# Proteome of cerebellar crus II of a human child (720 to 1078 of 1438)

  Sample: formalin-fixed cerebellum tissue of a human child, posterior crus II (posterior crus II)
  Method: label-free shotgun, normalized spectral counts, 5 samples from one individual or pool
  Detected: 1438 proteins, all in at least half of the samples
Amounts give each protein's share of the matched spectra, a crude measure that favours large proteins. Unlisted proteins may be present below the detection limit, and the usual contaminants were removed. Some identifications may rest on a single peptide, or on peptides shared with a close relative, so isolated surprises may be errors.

Rank,Gene,Protein id,Share (%),Seen in
720,RAC1,P63000,0.031,5/5
721,PSMA2,P25787,0.031,4/5
722,HYOU1,A0A494C039,0.031,5/5
723,S100A16,Q96FQ6,0.031,5/5
724,PCDH1,Q08174,0.031,5/5
725,MYH10,P35580,0.031,5/5
726,ANK1,P16157,0.031,4/5
727,MBLAC2,Q68D91,0.031,5/5
728,MTDH,Q86UE4,0.031,5/5
729,CA2,P00918,0.031,5/5
730,VBP1,P61758,0.031,5/5
731,MAP2K2,P36507,0.031,5/5
732,DHX9,Q08211,0.031,5/5
733,UQCRFS1,P47985,0.031,5/5
734,CP,P00450,0.031,4/5
735,HDGFL2,Q7Z4V5,0.031,5/5
736,DYNC1LI2,O43237,0.031,5/5
737,HNRNPF,P52597,0.031,4/5
738,CLASP2,E7EW49,0.03,5/5
739,FKBP1A,P62942,0.03,5/5
740,ATP5F1EP2,Q5VTU8,0.03,5/5
741,SH3BGRL,O75368,0.03,5/5
742,CADM4,Q8NFZ8,0.03,5/5
743,ELAVL3,Q14576,0.03,5/5
744,RAD23A,A0A494C0B4,0.03,4/5
745,TARS1,P26639,0.03,5/5
746,DIABLO,Q9NR28,0.03,5/5
747,SRGAP2,B7ZM87,0.03,5/5
748,ARPC2,O15144,0.03,5/5
749,ASRGL1,Q7L266,0.03,4/5
750,RPS4X,P62701,0.03,5/5
751,ADD3,Q9UEY8,0.03,5/5
752,SELENOH,A0A087WYP2,0.03,5/5
753,CBX3,Q13185,0.03,5/5
754,FAM171A2,A8MVW0,0.03,5/5
755,SNRPB2,P08579,0.03,5/5
756,PGP,A6NDG6,0.03,5/5
757,PSMC6,A0A087X2I1,0.03,5/5
758,SNX12,A0A087X0R6,0.03,5/5
759,GABARAPL2,P60520,0.03,5/5
760,PSMD6,Q15008,0.03,4/5
761,CACNB4,A0A1B0GTX2,0.03,5/5
762,RPL10A,P62906,0.03,5/5
763,HDDC2,Q7Z4H3,0.03,5/5
764,NHERF2,Q15599,0.03,5/5
765,TMA7,Q9Y2S6,0.03,4/5
766,ANP32B,Q92688,0.03,5/5
767,STX7,O15400,0.03,5/5
768,VDAC3,Q9Y277,0.03,5/5
769,RPL22,P35268,0.03,5/5
770,RPL23A,P62750,0.03,5/5
771,CYGB,Q8WWM9,0.03,4/5
772,EIF4G1,E7EUU4,0.03,5/5
773,CPNE3,O75131,0.029,5/5
774,FSCN1,Q16658,0.029,5/5
775,PABPC1,H0YAR2,0.029,4/5
776,DCLK2,A0A0U1RR70,0.029,4/5
777,PGD,P52209,0.029,5/5
778,ATP2A3,Q93084,0.029,4/5
779,BTBD17,A6NE02,0.029,4/5
780,EZR,P15311,0.029,5/5
781,TCEAL4,Q96EI5,0.029,5/5
782,ESYT1,Q9BSJ8,0.029,5/5
783,PSMA5,P28066,0.029,5/5
784,RPS3,P23396,0.029,5/5
785,UQCRQ,O14949,0.029,5/5
786,BANF1,O75531,0.029,5/5
787,DCPS,Q96C86,0.029,5/5
788,PRKACA,P17612,0.029,5/5
789,LAMTOR3,Q9UHA4,0.029,5/5
790,LAMP1,P11279,0.029,5/5
791,ATP5PB,P24539,0.029,5/5
792,MARCKSL1,P49006,0.029,5/5
793,RRAS2,P62070,0.029,5/5
794,BAX,Q07812,0.029,5/5
795,FH,P07954,0.029,4/5
796,IGLC3,P0DOY3,0.029,4/5
797,ERP29,P30040,0.029,5/5
798,ATP6V1F,Q16864,0.029,5/5
799,CRKL,P46109,0.029,5/5
800,PUF60,A0A0J9YVP6,0.029,5/5
801,MGST3,O14880,0.029,5/5
802,TRAP1,Q12931,0.029,5/5
803,FARSB,Q9NSD9,0.029,4/5
804,CMPK1,P30085,0.029,5/5
805,RTN1,Q16799,0.029,5/5
806,IGKV3-20,P01619,0.029,5/5
807,LSM3,P62310,0.029,5/5
808,CACYBP,Q9HB71,0.029,5/5
809,BRK1,Q8WUW1,0.029,5/5
810,CA4,P22748,0.029,5/5
811,FGG,C9JC84,0.029,4/5
812,A0A3B3IS24,A0A3B3IS24,0.029,5/5
813,RPS25,P62851,0.028,5/5
814,NCSTN,Q92542,0.028,5/5
815,ITIH4,B7ZKJ8,0.028,5/5
816,EDF1,O60869,0.027,4/5
817,AKR7A2,H3BLU7,0.027,4/5
818,PSAT1,Q9Y617,0.027,5/5
819,TTYH1,Q9H313,0.027,5/5
820,CDC37,Q16543,0.027,4/5
821,PGRMC2,O15173,0.027,5/5
822,SF3A1,Q15459,0.027,5/5
823,MUC19,Q7Z5P9,0.027,5/5
824,PCNP,Q8WW12,0.027,5/5
825,IST1,P53990,0.027,5/5
826,HNRNPAB,D6R9P3,0.026,5/5
827,CC2D1A,Q6P1N0,0.026,5/5
828,RPS7,P62081,0.026,5/5
829,PLP1,P60201,0.026,4/5
830,COPS6,E7EM64,0.026,5/5
831,CYB5A,P00167,0.026,5/5
832,ATP1B3,P54709,0.026,5/5
833,TCEAL5,Q5H9L2,0.026,5/5
834,SNAP29,O95721,0.026,5/5
835,TCEA1,A0A1W2PPZ5,0.026,5/5
836,COPS4,Q9BT78,0.026,5/5
837,LGALS3,P17931,0.025,4/5
838,GM2A,P17900,0.025,5/5
839,AGRN,A0A494C0G5,0.025,4/5
840,S100A11,P31949,0.025,5/5
841,RAB4B,P61018,0.025,5/5
842,NRAS,P01111,0.025,5/5
843,PFKP,Q01813,0.025,4/5
844,RPL35A,P18077,0.025,4/5
845,GMFB,P60983,0.025,5/5
846,IMPA1,P29218,0.025,5/5
847,GSS,P48637,0.025,5/5
848,A0A3B3ITX4,A0A3B3ITX4,0.025,5/5
849,MAGOH,P61326,0.025,4/5
850,ATP5PD,O75947,0.025,4/5
851,DYNLRB1,Q9NP97,0.025,5/5
852,RPS18,P62269,0.025,5/5
853,EPRS1,P07814,0.025,5/5
854,CHP1,Q99653,0.025,5/5
855,ENPP6,Q6UWR7,0.025,4/5
856,UQCRC2,P22695,0.025,5/5
857,SMPDL3B,Q92485,0.025,5/5
858,LRRC47,Q8N1G4,0.025,5/5
859,ASAH1,Q13510,0.025,5/5
860,PGM2L1,Q6PCE3,0.025,4/5
861,NDUFA2,O43678,0.025,5/5
862,PCLO,Q9Y6V0,0.025,4/5
863,VPS35,Q96QK1,0.025,5/5
864,CLTA,P09496,0.025,5/5
865,HSPA4L,E9PDE8,0.025,5/5
866,CALR,P27797,0.025,5/5
867,SH3BGRL2,Q9UJC5,0.025,5/5
868,NRXN1,A0A0R4J2G7,0.025,5/5
869,ETFA,P13804,0.025,5/5
870,SRI,C9J0K6,0.025,5/5
871,ENOPH1,Q9UHY7,0.025,5/5
872,CBR3,O75828,0.025,5/5
873,IDE,A0A7I2V2P6,0.025,5/5
874,POF1B,Q8WVV4,0.024,4/5
875,NACA,E9PAV3,0.024,4/5
876,ACO2,A2A274,0.024,4/5
877,CPQ,Q9Y646,0.024,4/5
878,GRM2,Q14416,0.024,5/5
879,RAP2A,P10114,0.024,5/5
880,UBL4A,P11441,0.024,5/5
881,KPNA3,O00505,0.024,4/5
882,UBE2O,Q9C0C9,0.024,5/5
883,PRPSAP2,O60256,0.024,5/5
884,SLC7A5,Q01650,0.024,5/5
885,A0A6Q8PF18,A0A6Q8PF18,0.024,4/5
886,ARMC1,Q9NVT9,0.024,4/5
887,EIF3G,O75821,0.024,4/5
888,A0A1W2PNV4,A0A1W2PNV4,0.024,4/5
889,HMGA1,P17096,0.024,4/5
890,FABP3,P05413,0.024,4/5
891,DLD,E9PEX6,0.024,4/5
892,AP3D1,O14617,0.024,5/5
893,CDC42,A0A590UJK8,0.024,5/5
894,ATL1,Q8WXF7,0.024,5/5
895,RAC3,J3KSC4,0.024,4/5
896,YKT6,O15498,0.024,5/5
897,GNG5,P63218,0.024,5/5
898,USO1,O60763,0.024,4/5
899,DNAJB6,O75190,0.024,4/5
900,IDH2,P48735,0.024,4/5
901,IAH1,Q2TAA2,0.024,4/5
902,UBE2K,P61086,0.024,4/5
903,DAG1,Q14118,0.024,4/5
904,NDUFS4,O43181,0.024,5/5
905,GPX1,P07203,0.024,5/5
906,TPPP3,Q9BW30,0.024,5/5
907,ECM1,Q16610,0.024,4/5
908,NRXN2,G5E9G7,0.024,4/5
909,MAP2K1,Q02750,0.024,4/5
910,DYNC1LI1,Q9Y6G9,0.023,5/5
911,PRELP,P51888,0.023,4/5
912,RALY,Q9UKM9,0.023,5/5
913,TFG,A0A6Q8PF40,0.023,5/5
914,SH3GL1,Q99961,0.023,3/5
915,HNRNPA0,Q13151,0.023,5/5
916,EIF5,P55010,0.023,4/5
917,ARSA,A0A0C4DFZ2,0.022,5/5
918,PSMB4,P28070,0.022,4/5
919,NCKAP1,Q9Y2A7,0.022,4/5
920,RBM12,Q9NTZ6,0.022,4/5
921,RAB8A,P61006,0.022,5/5
922,SET,Q01105,0.022,5/5
923,NDUFV2,P19404,0.022,5/5
924,GBA1,P04062,0.021,3/5
925,GRM4,Q14833,0.021,4/5
926,SLC1A2,A0A2R8YHI4,0.021,4/5
927,PFDN1,O60925,0.021,4/5
928,TP53BP1,Q12888,0.021,4/5
929,GNG2,G3V2N0,0.021,4/5
930,LGALS3BP,Q08380,0.021,5/5
931,SNRPD1,P62314,0.021,5/5
932,AK3,Q9UIJ7,0.021,4/5
933,FLOT1,O75955,0.021,5/5
934,MOG,A0A0G2JHM8,0.021,5/5
935,MYO6,A0A0A0MRM8,0.021,5/5
936,PSMD1,Q99460,0.021,5/5
937,WDR1,O75083,0.021,5/5
938,PSMA4,P25789,0.021,5/5
939,ACAT1,P24752,0.021,5/5
940,SRM,P19623,0.021,5/5
941,PTPN11,Q06124,0.021,5/5
942,DDX1,A0A7I2V4F0,0.021,5/5
943,DCTN3,O75935,0.021,5/5
944,MAP6,Q96JE9,0.021,5/5
945,UBA2,Q9UBT2,0.021,4/5
946,PSMB7,Q99436,0.02,5/5
947,PSPC1,Q8WXF1,0.02,4/5
948,LYZ,P61626,0.02,5/5
949,PRPF19,Q9UMS4,0.02,5/5
950,PURA,Q00577,0.02,5/5
951,ENDOD1,O94919,0.02,5/5
952,NUDT16,Q96DE0,0.02,5/5
953,C11orf68,Q9H3H3,0.02,5/5
954,PLCXD3,Q63HM9,0.02,4/5
955,RTN4R,Q9BZR6,0.02,5/5
956,CLIP1,P30622,0.02,4/5
957,PRKAR2A,P13861,0.02,5/5
958,RHOA,P61586,0.02,5/5
959,LUM,P51884,0.02,4/5
960,HEBP2,Q9Y5Z4,0.02,5/5
961,BAG3,O95817,0.02,5/5
962,SNRNP200,O75643,0.02,4/5
963,RPL31,P62899,0.02,5/5
964,TPD52,P55327,0.02,5/5
965,PTGR1,F2Z3J9,0.02,5/5
966,SERPING1,A0A7I2V2D2,0.02,5/5
967,PSMB2,P49721,0.02,4/5
968,SHISA6,Q6ZSJ9,0.02,4/5
969,SIRT2,Q8IXJ6,0.02,5/5
970,HSPA12A,A0A6I8PIW1,0.02,4/5
971,MTPN,P58546,0.02,5/5
972,CTBP1,Q13363,0.02,5/5
973,LYN,P07948,0.02,5/5
974,LMTK3,A0A3B3ISL5,0.02,4/5
975,ALDH6A1,Q02252,0.02,5/5
976,DAO,F8W152,0.02,5/5
977,ENY2,Q9NPA8,0.02,5/5
978,DTNA,A0A7P0Z4D7,0.02,4/5
979,RPL27,P61353,0.02,5/5
980,CAMK4,Q16566,0.02,4/5
981,CLIP2,Q9UDT6,0.02,4/5
982,CA1,E5RJF6,0.02,5/5
983,ABHD14B,Q96IU4,0.02,5/5
984,UBE2I,B0QYN7,0.02,5/5
985,PSMB3,P49720,0.02,5/5
986,CTSB,A0A7I2V440,0.02,5/5
987,RPL8,P62917,0.02,5/5
988,RIDA,P52758,0.02,5/5
989,NOLC1,Q14978,0.02,5/5
990,PCP4,P48539,0.02,4/5
991,DSC2,Q02487,0.02,5/5
992,NDUFV1,G3V0I5,0.02,5/5
993,PAFAH1B3,Q15102,0.02,5/5
994,AHSG,C9JV77,0.02,5/5
995,ARVCF,C9JJX6,0.02,4/5
996,ATP6V1C1,P21283,0.02,5/5
997,RPS11,M0QZC5,0.02,4/5
998,SCGN,O76038,0.02,5/5
999,FGB,P02675,0.02,4/5
1000,GPR158,Q5T848,0.02,5/5
1001,RAB37,A8MSP2,0.02,5/5
1002,PICALM,Q13492,0.02,3/5
1003,AK2,F8W1A4,0.02,3/5
1004,CPNE9,Q8IYJ1,0.019,5/5
1005,TMEM163,Q8TC26,0.019,5/5
1006,IDH3A,P50213,0.019,5/5
1007,SNRPG,P62308,0.019,5/5
1008,C1orf198,Q9H425,0.019,5/5
1009,RHOB,P62745,0.019,5/5
1010,SH3GL3,Q99963,0.019,5/5
1011,CORO2B,Q9UQ03,0.019,5/5
1012,PLCB1,Q9NQ66,0.019,4/5
1013,NDUFA5,A0A087X1G1,0.019,5/5
1014,RPS6,P62753,0.019,4/5
1015,EIF3A,Q14152,0.019,4/5
1016,GLTP,Q9NZD2,0.019,4/5
1017,PSME1,Q06323,0.019,3/5
1018,KIF5C,A0A7I2V492,0.019,3/5
1019,ACTN1,P12814,0.019,3/5
1020,FLNB,O75369,0.019,3/5
1021,SEZ6L2,A0A087WYL5,0.019,4/5
1022,RPL14,P50914,0.019,5/5
1023,PRPS2,P11908,0.019,5/5
1024,UQCRC1,P31930,0.019,5/5
1025,DPP3,Q9NY33,0.019,5/5
1026,CRK,P46108,0.019,5/5
1027,CPLX1,O14810,0.019,4/5
1028,IGBP1,P78318,0.019,4/5
1029,MYDGF,Q969H8,0.019,4/5
1030,COPS5,Q92905,0.019,4/5
1031,FKBP2,A0A494C1N0,0.019,4/5
1032,TTC1,Q99614,0.019,4/5
1033,TIMM13,Q9Y5L4,0.019,4/5
1034,SERPINA12,Q8IW75,0.018,4/5
1035,FAM136A,Q96C01,0.018,4/5
1036,TOMM22,Q9NS69,0.018,4/5
1037,AP1G1,O43747,0.018,4/5
1038,GOT2,P00505,0.018,5/5
1039,KBTBD11,O94819,0.018,4/5
1040,MTCL1,Q9Y4B5,0.017,4/5
1041,OXR1,Q8N573,0.017,4/5
1042,NAXD,A0A7P0T9R3,0.017,4/5
1043,GPD1L,Q8N335,0.017,4/5
1044,PSMD10,B1AJY5,0.017,4/5
1045,MAT2B,Q9NZL9,0.017,5/5
1046,EPN1,Q9Y6I3,0.017,4/5
1047,LGALSL,Q3ZCW2,0.017,5/5
1048,CSTF2,P33240,0.017,5/5
1049,UFC1,Q9Y3C8,0.017,5/5
1050,NLGN2,Q8NFZ4,0.017,4/5
1051,CELF2,A0A0J9YX66,0.017,4/5
1052,PTBP2,Q9UKA9,0.017,4/5
1053,NDUFB9,E9PH64,0.017,4/5
1054,EPB41L2,E9PHY5,0.016,4/5
1055,SARNP,P82979,0.016,4/5
1056,DNAJC5,Q9H3Z4,0.016,4/5
1057,SLC1A6,P48664,0.016,3/5
1058,PLBD1,Q6P4A8,0.016,3/5
1059,SFXN3,A0A1P0AYU5,0.016,3/5
1060,RAP1B,P61224,0.016,5/5
1061,GLRX,P35754,0.016,5/5
1062,KIF5B,P33176,0.016,3/5
1063,SRSF4,Q08170,0.016,4/5
1064,FUBP3,Q96I24,0.016,4/5
1065,PLCB3,Q01970,0.016,4/5
1066,CSNK2A1,E7EU96,0.016,4/5
1067,SPAG9,A0A087X2D8,0.015,5/5
1068,RPL13,P26373,0.015,5/5
1069,KCNA1,Q09470,0.015,5/5
1070,PSMD7,P51665,0.015,5/5
1071,RPL19,A0A7I2YQG2,0.015,5/5
1072,RPS23,P62266,0.015,5/5
1073,SND1,Q7KZF4,0.015,5/5
1074,BAIAP2,I3L4C2,0.015,5/5
1075,RPS21,P63220,0.015,5/5
1076,MAPRE1,Q15691,0.015,4/5
1077,SERPINC1,P01008,0.015,5/5
1078,TTR,P02766,0.015,5/5